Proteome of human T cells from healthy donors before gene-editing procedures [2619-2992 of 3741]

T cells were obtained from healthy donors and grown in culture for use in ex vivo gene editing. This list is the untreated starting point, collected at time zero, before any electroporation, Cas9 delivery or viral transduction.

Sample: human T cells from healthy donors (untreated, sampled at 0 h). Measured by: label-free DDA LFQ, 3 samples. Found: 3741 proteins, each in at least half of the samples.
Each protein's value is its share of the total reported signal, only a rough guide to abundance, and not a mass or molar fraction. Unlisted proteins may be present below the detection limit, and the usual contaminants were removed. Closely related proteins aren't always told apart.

2619. Acylphosphatase-1 (ACYP1) [13 ppm]
2620. T-cell-specific surface glycoprotein CD28 (CD28) [13 ppm]
2621. Semaphorin-4D (SEMA4D) [13 ppm]
2622. Cytoskeleton-associated protein 2 (CKAP2) [13 ppm]
2623. Zinc finger protein 638 (ZNF638) [13 ppm]
2624. TBC1 domain family member 10B (TBC1D10B) [13 ppm]
2625. U6 snRNA-associated Sm-like protein LSm1 (LSM1) [13 ppm]
2626. Inhibitor of nuclear factor kappa-B kinase-interacting protein (IKBIP) [13 ppm]
2627. WD repeat-containing protein 76 (WDR76) [13 ppm]
2628. Striatin-3 (STRN3) [13 ppm]
2629. AP-3 complex subunit delta-1 (AP3D1) [13 ppm]
2630. Regulation of nuclear pre-mRNA domain-containing protein 2 (RPRD2) [13 ppm]
2631. Cyclin-K (CCNK) [13 ppm]
2632. Ubiquitin-like protein NEDD8 (NEDD8) [13 ppm]
2633. HIRA-interacting protein 3 (HIRIP3) [13 ppm, seen in 2 of 3]
2634. Parathymosin (PTMS) [13 ppm, seen in 2 of 3]
2635. Polycomb protein SUZ12 (SUZ12) [13 ppm]
2636. Ergosterol biosynthetic protein 28 homolog (ERG28) [13 ppm, seen in 2 of 3]
2637. Wings apart-like protein homolog (WAPL) [13 ppm]
2638. ATP-dependent RNA helicase SUPV3L1, mitochondrial (SUPV3L1) [13 ppm]
2639. Ribosomal protein S6 kinase alpha-1 (RPS6KA1) [13 ppm]
2640. DNA-3-methyladenine glycosylase (MPG) [13 ppm]
2641. Iron-sulfur clusters transporter ABCB7, mitochondrial (ABCB7) [12 ppm]
2642. AP-2 complex subunit alpha-2 (AP2A2) [12 ppm]
2643. Baculoviral IAP repeat-containing protein 5 (BIRC5) [12 ppm]
2644. Inner nuclear membrane protein Man1 (LEMD3) [12 ppm]
2645. Ribonuclease H2 subunit C (RNASEH2C) [12 ppm]
2646. Arf-GAP with GTPase, ANK repeat and PH domain-containing protein 2 (AGAP2) [12 ppm]
2647. Nucleolar MIF4G domain-containing protein 1 (NOM1) [12 ppm]
2648. Vacuolar protein sorting-associated protein 28 homolog (VPS28) [12 ppm]
2649. Major facilitator superfamily domain-containing protein 10 (MFSD10) [12 ppm]
2650. U3 small nucleolar RNA-associated protein 25 homolog (UTP25) [12 ppm]
2651. V-type proton ATPase subunit F (ATP6V1F) [12 ppm]
2652. CCR4-NOT transcription complex subunit 10 (CNOT10) [12 ppm]
2653. Epiplakin (EPPK1) [12 ppm]
2654. MICOS complex subunit MIC26 (APOO) [12 ppm]
2655. Carabin (TBC1D10C) [12 ppm]
2656. Atlastin-2 (ATL2) [12 ppm]
2657. GTPase-activating protein and VPS9 domain-containing protein 1 (GAPVD1) [12 ppm]
2658. Chromosome-associated kinesin KIF4A (KIF4A) [12 ppm]
2659. G patch domain-containing protein 4 (GPATCH4) [12 ppm]
2660. Histone chaperone ASF1B (ASF1B) [12 ppm]
2661. Splicing regulatory glutamine/lysine-rich protein 1 (SREK1) [12 ppm]
2662. DNA-directed RNA polymerase II subunit RPB9 (POLR2I) [12 ppm, seen in 2 of 3]
2663. Complex III assembly factor LYRM7 (LYRM7) [12 ppm]
2664. Translation initiation factor eIF2B subunit beta (EIF2B2) [12 ppm]
2665. Rho-associated protein kinase 2 (ROCK2) [12 ppm]
2666. DNA dC->dU-editing enzyme APOBEC-3B (APOBEC3B) [12 ppm]
2667. MOB kinase activator 3A (MOB3A) [12 ppm]
2668. Putative E3 ubiquitin-protein ligase UBR7 (UBR7) [12 ppm]
2669. Enoyl-CoA delta isomerase 2 (ECI2) [12 ppm]
2670. Steroid receptor RNA activator 1 (SRA1) [12 ppm]
2671. Microtubule-associated protein 1S (MAP1S) [12 ppm]
2672. SH2 domain-containing protein 1A (SH2D1A) [12 ppm]
2673. OX-2 membrane glycoprotein (CD200) [12 ppm]
2674. Ubiquitin-conjugating enzyme E2 T (UBE2T) [12 ppm]
2675. Death-inducer obliterator 1 (DIDO1) [12 ppm]
2676. Programmed cell death 1 ligand 1 (CD274) [12 ppm]
2677. Integrin alpha-4 (ITGA4) [12 ppm]
2678. Lysine-rich nucleolar protein 1 (KNOP1) [12 ppm]
2679. Notchless protein homolog 1 (NLE1) [12 ppm]
2680. Thioredoxin-related transmembrane protein 2 (TMX2) [12 ppm]
2681. Protein transport protein Sec24A (SEC24A) [12 ppm, seen in 2 of 3]
2682. RNA-binding protein 42 (RBM42) [12 ppm]
2683. DNA polymerase delta subunit 2 (POLD2) [12 ppm]
2684. Kinesin-like protein KIF23 (KIF23) [12 ppm]
2685. High mobility group nucleosome-binding domain-containing protein 5 (HMGN5) [12 ppm]
2686. Putative divalent cation/proton antiporter TMEM165 (TMEM165) [12 ppm]
2687. Translation initiation factor eIF2B subunit delta (EIF2B4) [12 ppm]
2688. Ubiquitin-like modifier-activating enzyme 5 (UBA5) [12 ppm]
2689. Amidophosphoribosyltransferase (PPAT) [12 ppm]
2690. Uncharacterized protein FAM241A (FAM241A) [12 ppm]
2691. A0A1B0GUL7 [12 ppm]
2692. Large ribosomal subunit protein uL15m (MRPL15) [12 ppm]
2693. Cleavage stimulation factor subunit 1 (CSTF1) [12 ppm]
2694. Serine/threonine-protein kinase TBK1 (TBK1) [12 ppm]
2695. RNA-binding motif protein, X-linked 2 (RBMX2) [12 ppm]
2696. Protein CMSS1 (CMSS1) [12 ppm]
2697. Phosphopantothenate--cysteine ligase (PPCS) [12 ppm]
2698. Nurim (NRM) [12 ppm]
2699. ADP-ribosylation factor GTPase-activating protein 1 (ARFGAP1) [12 ppm]
2700. Uridine phosphorylase 1 (UPP1) [12 ppm]
2701. Nesprin-2 (SYNE2) [11 ppm]
2702. Bifunctional coenzyme A synthase (COASY) [11 ppm]
2703. Mitochondrial fission process protein 1 (MTFP1) [11 ppm]
2704. TOX high mobility group box family member 4 (TOX4/TOX3) [11 ppm]
2705. ADP/ATP translocase 1 (SLC25A4) [11 ppm]
2706. Protein KTI12 homolog (KTI12) [11 ppm]
2707. Centromere protein C (CENPC) [11 ppm]
2708. Ras-related protein Rap-2b (RAP2B) [11 ppm]
2709. Large ribosomal subunit protein mL39 (MRPL39) [11 ppm]
2710. Apolipoprotein L3 (APOL3) [11 ppm, seen in 2 of 3]
2711. TATA-binding protein-associated factor 172 (BTAF1) [11 ppm]
2712. Endoplasmic reticulum-Golgi intermediate compartment protein 3 (ERGIC3) [11 ppm]
2713. E3 ubiquitin-protein ligase RING1 (RING1/RNF2) [11 ppm]
2714. DNA-directed RNA polymerase, mitochondrial (POLRMT) [11 ppm]
2715. Nibrin (NBN) [11 ppm]
2716. Phosphoribosyl pyrophosphate synthase-associated protein 1 (PRPSAP1) [11 ppm]
2717. Cytohesin-1 (CYTH1) [11 ppm]
2718. Embigin (EMB) [11 ppm, seen in 2 of 3]
2719. Renin receptor (ATP6AP2) [11 ppm]
2720. 5'-AMP-activated protein kinase catalytic subunit alpha-1 (PRKAA1) [11 ppm]
2721. Protein FAM114A2 (FAM114A2) [11 ppm]
2722. Integrator complex subunit 14 (INTS14) [11 ppm]
2723. Haloacid dehalogenase-like hydrolase domain-containing protein 3 (HDHD3) [11 ppm]
2724. Cystatin-F (CST7) [11 ppm, seen in 2 of 3]
2725. Zinc finger protein 512 (ZNF512) [11 ppm]
2726. Prefoldin subunit 4 (PFDN4) [11 ppm]
2727. Alpha-globin transcription factor CP2 (TFCP2) [11 ppm]
2728. EKC/KEOPS complex subunit LAGE3 (LAGE3) [11 ppm]
2729. Cell surface hyaluronidase CEMIP2 (CEMIP2) [11 ppm]
2730. NADH-cytochrome b5 reductase 1 (CYB5R1) [11 ppm]
2731. Lymphokine-activated killer T-cell-originated protein kinase (PBK) [11 ppm]
2732. Synaptic vesicle membrane protein VAT-1 homolog (VAT1) [11 ppm]
2733. Glia maturation factor beta (GMFB) [11 ppm]
2734. Syntaxin-6 (STX6) [11 ppm]
2735. Saccharopine dehydrogenase-like oxidoreductase (SCCPDH) [11 ppm]
2736. Exosome complex component RRP45 (EXOSC9) [11 ppm]
2737. Ubiquitin-fold modifier-conjugating enzyme 1 (UFC1) [11 ppm, seen in 2 of 3]
2738. Coiled-coil domain containing 90B (CCDC90B) [11 ppm, seen in 2 of 3]
2739. 5'-AMP-activated protein kinase subunit gamma-1 (PRKAG1) [11 ppm]
2740. Mannose-1-phosphate guanylyltransferase catalytic subunit beta (GMPPB) [11 ppm]
2741. Transmembrane protein 209 (TMEM209) [11 ppm]
2742. DNA-directed RNA polymerase I subunit RPA1 (POLR1A) [11 ppm]
2743. Protein S100-A9 (S100A9) [11 ppm, seen in 2 of 3]
2744. Signal transducer and activator of transcription 4 (STAT4) [11 ppm]
2745. Ras-related protein Rab-33A (RAB33A) [11 ppm]
2746. Peroxisomal membrane protein 11B (PEX11B) [11 ppm]
2747. TraB domain-containing protein (TRABD) [11 ppm]
2748. Cathepsin S (CTSS) [11 ppm]
2749. Serine/threonine-protein kinase 17B (STK17B) [11 ppm]
2750. NADPH--cytochrome P450 reductase (POR) [11 ppm, seen in 2 of 3]
2751. COMM domain-containing protein 3 (COMMD3) [11 ppm]
2752. Myosin light chain 1/3, skeletal muscle isoform (MYL1/MYL3) [11 ppm]
2753. 2-aminoethanethiol dioxygenase (ADO) [11 ppm]
2754. 28S rRNA (cytosine-C(5))-methyltransferase (NSUN5) [11 ppm]
2755. Acetyl-coenzyme A synthetase 2-like, mitochondrial (ACSS1) [11 ppm]
2756. SRSF protein kinase 2 (SRPK2) [11 ppm]
2757. Nuclear transcription factor Y subunit gamma (NFYC) [11 ppm]
2758. Small ribosomal subunit protein uS17m (MRPS17) [11 ppm]
2759. Protein MEMO1 (MEMO1) [11 ppm]
2760. Engulfment and cell motility protein 2 (ELMO2) [11 ppm]
2761. Glutaredoxin-related protein 5, mitochondrial (GLRX5) [11 ppm]
2762. 2'-5'-oligoadenylate synthase 3 (OAS3) [11 ppm]
2763. Alpha-1,3/1,6-mannosyltransferase ALG2 (ALG2) [11 ppm]
2764. Activity-dependent neuroprotector homeobox protein (ADNP) [11 ppm, seen in 2 of 3]
2765. Small ribosomal subunit protein bS16m (MRPS16) [11 ppm]
2766. DCN1-like protein 5 (DCUN1D5) [11 ppm]
2767. PH-interacting protein (PHIP) [11 ppm]
2768. E3 ubiquitin-protein ligase TRIM21 (TRIM21) [11 ppm]
2769. DnaJ homolog subfamily C member 1 (DNAJC1) [11 ppm, seen in 2 of 3]
2770. Nuclear envelope integral membrane protein 1 (NEMP1) [11 ppm]
2771. F-box only protein 6 (FBXO6) [11 ppm, seen in 2 of 3]
2772. Structural maintenance of chromosomes protein 6 (SMC6) [11 ppm]
2773. BH3-interacting domain death agonist (BID) [11 ppm]
2774. Thyroid transcription factor 1-associated protein 26 (CCDC59) [10 ppm]
2775. Kinesin light chain 2 (KLC2) [10 ppm, seen in 2 of 3]
2776. Golgi SNAP receptor complex member 1 (GOSR1) [10 ppm]
2777. Ubiquinone biosynthesis protein COQ9, mitochondrial (COQ9) [10 ppm]
2778. Serine/threonine-protein kinase WNK1 (WNK1) [10 ppm, seen in 2 of 3]
2779. Large ribosomal subunit protein mL45 (MRPL45) [10 ppm]
2780. NF-kappa-B-activating protein (NKAP) [10 ppm]
2781. Striatin-4 (STRN4) [10 ppm]
2782. Large ribosomal subunit protein uL4m (MRPL4) [10 ppm]
2783. Transmembrane protein 70, mitochondrial (TMEM70) [10 ppm, seen in 2 of 3]
2784. Protein kinase C beta type (PRKCB) [10 ppm]
2785. Pyridoxal-dependent decarboxylase domain-containing protein 1 (PDXDC1) [10 ppm, seen in 2 of 3]
2786. Integrin alpha-5 (ITGA5) [10 ppm]
2787. Tubulin-specific chaperone D (TBCD) [10 ppm]
2788. Glutaredoxin-1 (GLRX) [10 ppm]
2789. N-alpha-acetyltransferase 25, NatB auxiliary subunit (NAA25) [10 ppm]
2790. ADP-ribosylation factor-like protein 1 (ARL1) [10 ppm]
2791. NADH dehydrogenase [ubiquinone] iron-sulfur protein 5 (NDUFS5) [10 ppm]
2792. Zinc finger CCCH domain-containing protein 13 (ZC3H13) [10 ppm]
2793. Small ribosomal subunit protein mS31 (MRPS31) [10 ppm, seen in 2 of 3]
2794. Cytoplasmic 60S subunit biogenesis factor ZNF622 (ZNF622) [10 ppm]
2795. Multidrug resistance-associated protein 1 (ABCC1) [10 ppm]
2796. Unhealthy ribosome biogenesis protein 2 homolog (URB2) [10 ppm]
2797. Melanoma-associated antigen D2 (MAGED2) [10 ppm]
2798. Sterol O-acyltransferase 1 (SOAT1) [10 ppm]
2799. Selenocysteine-specific elongation factor (EEFSEC) [10 ppm]
2800. GMP reductase 2 (GMPR2) [10 ppm]
2801. Glycogenin-1 (GYG1) [10 ppm, seen in 2 of 3]
2802. ER membrane protein complex subunit 4 (EMC4) [10 ppm]
2803. Serine/threonine-protein kinase MARK2 (MARK2) [10 ppm]
2804. Protein transport protein Sec24B (SEC24B) [10 ppm, seen in 2 of 3]
2805. Translation initiation factor eIF2B subunit epsilon (EIF2B5) [9.9 ppm]
2806. Protein LZIC (LZIC) [9.9 ppm]
2807. Cytochrome b (MT-CYB) [9.9 ppm]
2808. Replication termination factor 2 (RTF2) [9.9 ppm]
2809. Succinate-semialdehyde dehydrogenase, mitochondrial (ALDH5A1) [9.9 ppm, seen in 2 of 3]
2810. Serine/threonine-protein phosphatase CPPED1 (CPPED1) [9.9 ppm]
2811. Sorting nexin-27 (SNX27) [9.9 ppm]
2812. Ubiquilin-4 (UBQLN4) [9.8 ppm]
2813. Protein LTV1 homolog (LTV1) [9.8 ppm]
2814. C-C motif chemokine 3 (CCL3/CCL3L1/CCL15/…) [9.8 ppm]
2815. Ras-related GTP-binding protein C (RRAGC/RRAGD) [9.8 ppm]
2816. BAG family molecular chaperone regulator 3 (BAG3) [9.8 ppm]
2817. Sperm-associated antigen 7 (SPAG7) [9.8 ppm]
2818. Reactive oxygen species modulator 1 (ROMO1) [9.8 ppm]
2819. Amyloid beta A4 precursor protein-binding family B member 1-interacting protein (APBB1IP) [9.8 ppm]
2820. Condensin-2 complex subunit D3 (NCAPD3) [9.8 ppm]
2821. N-terminal kinase-like protein (SCYL1) [9.8 ppm]
2822. ADP-ribosylation factor-like protein 8B (ARL8B) [9.7 ppm, seen in 2 of 3]
2823. Alpha-ketoglutarate dehydrogenase component 4 (KGD4) [9.7 ppm]
2824. Proline-serine-threonine phosphatase-interacting protein 1 (PSTPIP1) [9.7 ppm]
2825. Bromodomain-containing protein 7 (BRD7) [9.7 ppm, seen in 2 of 3]
2826. Vesicle-associated membrane protein 7 (VAMP7) [9.7 ppm]
2827. Alpha-mannosidase 2 (MAN2A1) [9.7 ppm]
2828. Bifunctional arginine demethylase and lysyl-hydroxylase JMJD6 (JMJD6) [9.6 ppm]
2829. Selenoprotein S (SELENOS) [9.6 ppm]
2830. UDP-glucose 4-epimerase (GALE) [9.6 ppm]
2831. Centromere/kinetochore protein zw10 homolog (ZW10) [9.6 ppm]
2832. Serine palmitoyltransferase 2 (SPTLC2) [9.6 ppm]
2833. High affinity cationic amino acid transporter 1 (SLC7A1) [9.5 ppm]
2834. Ribose-5-phosphate isomerase (RPIA) [9.5 ppm]
2835. BRISC complex subunit Abraxas 2 (ABRAXAS2) [9.5 ppm]
2836. Probable RNA-binding protein EIF1AD (EIF1AD) [9.5 ppm]
2837. RNA polymerase II subunit A C-terminal domain phosphatase (CTDP1) [9.5 ppm]
2838. PSME3-interacting protein (PSME3IP1) [9.5 ppm]
2839. Ubiquitin-conjugating enzyme E2 C (UBE2C) [9.5 ppm]
2840. Glutamate--cysteine ligase regulatory subunit (GCLM) [9.5 ppm]
2841. Calcium and integrin-binding protein 1 (CIB1) [9.5 ppm]
2842. BET1-like protein (BET1L) [9.5 ppm]
2843. Gamma-glutamyl hydrolase (GGH) [9.4 ppm]
2844. OTU domain-containing protein 4 (OTUD4) [9.4 ppm]
2845. CAP-Gly domain-containing linker protein 1 (CLIP1) [9.4 ppm]
2846. Ras association domain-containing protein 2 (RASSF2) [9.4 ppm]
2847. Junctional adhesion molecule A (F11R) [9.4 ppm]
2848. Interferon-induced 35 kDa protein (IFI35) [9.4 ppm, seen in 2 of 3]
2849. WD repeat-containing protein 89 (WDR89) [9.4 ppm]
2850. 5'-nucleotidase domain-containing protein 1 (NT5DC1) [9.3 ppm]
2851. Nipped-B-like protein (NIPBL) [9.3 ppm]
2852. pre-mRNA 3' end processing protein WDR33 (WDR33) [9.3 ppm]
2853. Syntaxin-16 (STX16) [9.3 ppm]
2854. Toll-interacting protein (TOLLIP) [9.3 ppm]
2855. Small ribosomal subunit protein uS2m (MRPS2) [9.3 ppm]
2856. Lipid droplet-associated hydrolase (LDAH) [9.3 ppm]
2857. HLA class II histocompatibility antigen, DQ beta 1 chain (HLA-DQB1) [9.2 ppm, seen in 2 of 3]
2858. G-protein-signaling modulator 3 (GPSM3) [9.2 ppm]
2859. BUD13 homolog (BUD13) [9.2 ppm]
2860. Cap-specific mRNA (nucleoside-2'-O-)-methyltransferase 1 (CMTR1) [9.2 ppm, seen in 2 of 3]
2861. Vesicle transport protein SEC20 (BNIP1) [9.2 ppm]
2862. BTB/POZ domain-containing protein KCTD5 (KCTD5) [9.2 ppm]
2863. Short-chain specific acyl-CoA dehydrogenase, mitochondrial (ACADS) [9.2 ppm]
2864. Protein HGH1 homolog (HGH1) [9.2 ppm]
2865. Pre-mRNA-splicing factor SLU7 (SLU7) [9.2 ppm]
2866. Mitochondrial inner membrane protein Mpv17 (MPV17) [9.1 ppm]
2867. Heat shock 70 kDa protein 13 (HSPA13) [9.1 ppm]
2868. Regulator of nonsense transcripts 2 (UPF2) [9.1 ppm]
2869. Double-stranded RNA-binding protein Staufen homolog 2 (STAU2) [9.1 ppm]
2870. Chromatin target of PRMT1 protein (CHTOP) [9.1 ppm]
2871. Membrane cofactor protein (CD46) [9.1 ppm]
2872. NF-kappa-B-repressing factor (NKRF) [9.1 ppm]
2873. PH and SEC7 domain-containing protein 4 (PSD4) [9.1 ppm]
2874. Putative peptidyl-tRNA hydrolase PTRHD1 (PTRHD1) [9.1 ppm]
2875. Fumarylacetoacetase (FAH) [9 ppm]
2876. Ribosome biogenesis protein NOP53 (NOP53) [9 ppm]
2877. Cytochrome b-245 light chain (CYBA) [9 ppm, seen in 2 of 3]
2878. PAX3- and PAX7-binding protein 1 (PAXBP1) [9 ppm]
2879. Phosphoserine phosphatase (PSPH) [9 ppm]
2880. Coatomer subunit gamma-2 (COPG2) [9 ppm]
2881. Protein arginine N-methyltransferase 3 (PRMT3) [9 ppm]
2882. Ras-related protein Rab-9A (RAB9A) [9 ppm]
2883. NEDD4 family-interacting protein 1 (NDFIP1) [9 ppm, seen in 2 of 3]
2884. Kelch-like protein 22 (KLHL22) [9 ppm, seen in 2 of 3]
2885. Annexin A3 (ANXA3) [9 ppm]
2886. FHF complex subunit HOOK interacting protein 2A (FHIP2A) [8.9 ppm]
2887. Chloride intracellular channel protein 4 (CLIC4) [8.9 ppm]
2888. Dynein axonemal assembly factor 5 (DNAAF5) [8.9 ppm]
2889. HCLS1-associated protein X-1 (HAX1) [8.9 ppm, seen in 2 of 3]
2890. Disintegrin and metalloproteinase domain-containing protein 8 (ADAM8) [8.9 ppm]
2891. MAP7 domain-containing protein 1 (MAP7D1) [8.9 ppm]
2892. Protein PRRC1 (PRRC1) [8.9 ppm]
2893. V-type proton ATPase subunit C 1 (ATP6V1C1) [8.9 ppm]
2894. rRNA methyltransferase 3, mitochondrial (MRM3) [8.8 ppm]
2895. Inositol 1,4,5-trisphosphate-gated calcium channel ITPR3 (ITPR3) [8.8 ppm]
2896. Lanosterol synthase (LSS) [8.8 ppm]
2897. Synaptophysin like 1 (SYPL1) [8.8 ppm]
2898. Retinol dehydrogenase 13 (RDH13) [8.8 ppm]
2899. Serine palmitoyltransferase 1 (SPTLC1) [8.8 ppm]
2900. Superkiller complex protein 3 (SKIC3) [8.7 ppm]
2901. ATPase family gene 2 protein homolog A (AFG2A) [8.7 ppm]
2902. Guanylate-binding protein 4 (GBP4) [8.7 ppm]
2903. RNA-binding protein 6 (RBM6) [8.7 ppm, seen in 2 of 3]
2904. Catenin alpha-2 (CTNNA2) [8.7 ppm]
2905. Twinfilin-1 (TWF1) [8.7 ppm, seen in 2 of 3]
2906. Dynactin subunit 4 (DCTN4) [8.7 ppm, seen in 2 of 3]
2907. Guanine nucleotide-binding protein G(I)/G(S)/G(O) subunit gamma-8 (GNG8) [8.7 ppm]
2908. Importin subunit alpha-5 (KPNA1) [8.6 ppm, seen in 2 of 3]
2909. Carboxypeptidase M (CPM) [8.6 ppm]
2910. General transcription factor 3C polypeptide 3 (GTF3C3) [8.6 ppm]
2911. Exocyst complex component 4 (EXOC4) [8.6 ppm]
2912. Serine/threonine-protein phosphatase 4 catalytic subunit (PPP4C) [8.6 ppm]
2913. Transcription factor Sp3 (SP3) [8.6 ppm]
2914. WD repeat-containing protein 46 (WDR46) [8.5 ppm]
2915. FAST kinase domain-containing protein 2, mitochondrial (FASTKD2) [8.5 ppm]
2916. Large ribosomal subunit protein mL43 (MRPL43) [8.5 ppm]
2917. Integrator complex subunit 13 (INTS13) [8.5 ppm]
2918. tRNA N6-adenosine threonylcarbamoyltransferase (OSGEP) [8.5 ppm]
2919. Pachytene checkpoint protein 2 homolog (TRIP13) [8.5 ppm]
2920. Furin (FURIN) [8.5 ppm]
2921. Activating signal cointegrator 1 complex subunit 2 (ASCC2) [8.5 ppm, seen in 2 of 3]
2922. Sphingolipid delta(4)-desaturase DES1 (DEGS1) [8.4 ppm, seen in 2 of 3]
2923. Lariat debranching enzyme (DBR1) [8.4 ppm]
2924. Cytoplasmic dynein 1 light intermediate chain 2 (DYNC1LI2) [8.4 ppm]
2925. Neuroplastin (NPTN) [8.4 ppm]
2926. RNA-binding motif, single-stranded-interacting protein 1 (RBMS1) [8.4 ppm]
2927. Large ribosomal subunit protein uL3m (MRPL3) [8.4 ppm]
2928. Deoxyhypusine hydroxylase (DOHH) [8.4 ppm]
2929. Ubiquitin-like protein 5 (UBL5) [8.4 ppm, seen in 2 of 3]
2930. Beta-hexosaminidase subunit alpha (HEXA) [8.4 ppm]
2931. Methylcrotonoyl-CoA carboxylase subunit alpha, mitochondrial (MCCC1) [8.4 ppm]
2932. Mitochondrial pyruvate carrier 2 (MPC2) [8.4 ppm, seen in 2 of 3]
2933. Stromal membrane-associated protein 1 (SMAP1) [8.3 ppm]
2934. Cell division cycle-associated protein 3 (CDCA3) [8.3 ppm]
2935. PIH1 domain-containing protein 1 (PIH1D1) [8.3 ppm]
2936. CCAAT/enhancer-binding protein beta (CEBPB) [8.3 ppm, seen in 2 of 3]
2937. Protein LLP homolog (LLPH) [8.3 ppm]
2938. Probable cytosolic iron-sulfur protein assembly protein CIAO1 (CIAO1) [8.3 ppm]
2939. Dolichol-phosphate mannosyltransferase subunit 1 (DPM1) [8.3 ppm]
2940. Cytochrome c oxidase subunit 6A1, mitochondrial (COX6A1) [8.3 ppm, seen in 2 of 3]
2941. Neutral amino acid transporter A (SLC1A4) [8.2 ppm, seen in 2 of 3]
2942. Tyrosyl-DNA phosphodiesterase 1 (TDP1) [8.2 ppm]
2943. Ubiquitin carboxyl-terminal hydrolase CYLD (CYLD) [8.2 ppm]
2944. Bromodomain-containing protein 3 (BRD3) [8.2 ppm]
2945. Cullin-2 (CUL2) [8.2 ppm]
2946. N-acetyltaurine hydrolase (PTER) [8.2 ppm]
2947. BAG family molecular chaperone regulator 5 (BAG5) [8.2 ppm]
2948. Cohesin subunit SA-1 (STAG1) [8.2 ppm]
2949. Neutral cholesterol ester hydrolase 1 (NCEH1) [8.2 ppm]
2950. Plasminogen receptor (KT) (PLGRKT) [8.2 ppm]
2951. Serine/threonine-protein kinase TAO3 (TAOK3) [8.2 ppm]
2952. Mapk-regulated corepressor-interacting protein 1 (MCRIP1) [8.1 ppm]
2953. Reticulophagy regulator 3 (RETREG3) [8.1 ppm]
2954. Bcl-2-like protein 13 (BCL2L13) [8.1 ppm]
2955. ER membrane protein complex subunit 3 (EMC3) [8.1 ppm]
2956. Zinc finger protein ubi-d4 (DPF2) [8.1 ppm, seen in 2 of 3]
2957. Small integral membrane protein 7 (SMIM7) [8.1 ppm]
2958. Elongation factor-like GTPase 1 (EFL1) [8.1 ppm]
2959. Dehydrogenase/reductase SDR family member 4 (DHRS4/DHRS4L1) [8.1 ppm]
2960. RUN and FYVE domain-containing protein 1 (RUFY1) [8.1 ppm]
2961. Perilipin-2 (PLIN2) [8.1 ppm]
2962. Thioredoxin, mitochondrial (TXN2) [8 ppm]
2963. Splicing factor C9orf78 (C9orf78) [8 ppm]
2964. GPI-anchor transamidase component PIGS (PIGS) [8 ppm]
2965. WASH complex subunit 5 (WASHC5) [8 ppm]
2966. Tumor necrosis factor ligand superfamily member 8 (TNFSF8) [8 ppm, seen in 2 of 3]
2967. tRNA (guanine-N(7)-)-methyltransferase (METTL1) [8 ppm]
2968. AP2-associated protein kinase 1 (AAK1) [8 ppm]
2969. Protein LSM12 (LSM12) [8 ppm]
2970. NADH-ubiquinone oxidoreductase chain 4 (MT-ND4) [8 ppm]
2971. NADH dehydrogenase [ubiquinone] 1 alpha subcomplex subunit 11 (NDUFA11) [8 ppm]
2972. NADH dehydrogenase [ubiquinone] 1 alpha subcomplex subunit 6 (NDUFA6) [8 ppm]
2973. Chromatin assembly factor 1 subunit B (CHAF1B) [7.9 ppm]
2974. Selenoprotein F (SELENOF) [7.9 ppm]
2975. DNA-directed RNA polymerase II subunit RPB11-b2 (POLR2J3/POLR2J2/POLR2J) [7.9 ppm]
2976. Multiple coagulation factor deficiency protein 2 (MCFD2) [7.9 ppm]
2977. Serine/threonine-protein kinase Nek9 (NEK9) [7.9 ppm]
2978. Mitogen-activated protein kinase kinase kinase kinase 1 (MAP4K1) [7.8 ppm]
2979. NADH dehydrogenase [ubiquinone] 1 alpha subcomplex subunit 12 (NDUFA12) [7.8 ppm, seen in 2 of 3]
2980. Splicing factor, arginine/serine-rich 19 (SCAF1) [7.8 ppm]
2981. Myotubularin-related protein 5 (SBF1) [7.8 ppm, seen in 2 of 3]
2982. Serine protease HTRA2, mitochondrial (HTRA2) [7.8 ppm]
2983. Cytokine receptor common subunit gamma (IL2RG) [7.8 ppm]
2984. D-aminoacyl-tRNA deacylase 1 (DTD1) [7.8 ppm, seen in 2 of 3]
2985. Catechol O-methyltransferase domain-containing protein 1 (COMTD1) [7.7 ppm]
2986. Ubiquitin carboxyl-terminal hydrolase 36 (USP36) [7.7 ppm]
2987. Nuclear receptor 2C2-associated protein (NR2C2AP) [7.7 ppm]
2988. DNA polymerase delta subunit 3 (POLD3) [7.7 ppm]
2989. Lipid droplet-regulating VLDL assembly factor AUP1 (AUP1) [7.7 ppm]
2990. Mitochondrial Rho GTPase 1 (RHOT1) [7.7 ppm]
2991. Vacuole membrane protein 1 (VMP1) [7.7 ppm]
2992. ABI gene family member 3 (ABI3) [7.7 ppm, seen in 2 of 3]